== PSBO (Oxygen-evolving enhancer protein 1 of photosystem II), Chlamydomonas reinhardtii ==

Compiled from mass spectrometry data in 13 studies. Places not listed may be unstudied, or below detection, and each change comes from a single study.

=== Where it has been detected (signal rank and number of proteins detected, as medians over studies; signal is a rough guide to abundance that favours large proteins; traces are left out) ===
* cultured cells — #10 of 1900 (10 studies, middle half 6 to 12)

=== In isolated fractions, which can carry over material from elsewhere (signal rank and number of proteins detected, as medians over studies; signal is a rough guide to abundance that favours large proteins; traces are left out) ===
* cultured cells, thylakoid membranes — #3 of 1300 (1 study)
* chloroplasts, thylakoid membranes — #4 of 380 (1 study)
* chloroplasts, low-density membrane — #4 of 210 (1 study)
* cultured cells, extracellular vesicles — #78 of 1400 (1 study)

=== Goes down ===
* cultures of Chlamydomonas reinhardtii low-starch strain CC-4325 sta1-1 grown in TAP medium | 0.2 M NaCl for 18 h vs time-matched control without added NaCl | 1.3x (n=2)
* Chlamydomonas reinhardtii cells grown photoautotrophically in TP medium (strains CC-124, CC-125 and CC-4375 IFT46::YFP) | high light for 24 h vs normal light | 1.5x (n=12)

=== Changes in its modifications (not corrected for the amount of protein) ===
* S143 phosphorylation (P12853): Chlamydomonas reinhardtii cells grown photoautotrophically in TP medium (strains CC-124, CC-125 and CC-4375 IFT46::YFP) | high light for 24 h vs normal light | 2.6x lower (n=12)